## PE 20:4_22:1

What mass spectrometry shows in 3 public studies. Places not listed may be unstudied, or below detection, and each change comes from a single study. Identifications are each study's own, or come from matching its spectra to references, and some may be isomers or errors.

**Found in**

- Hep3B cells (Homo sapiens): 2 studies
- liver (Mus musculus): 1 study
- liver tumor (Mus musculus): 1 study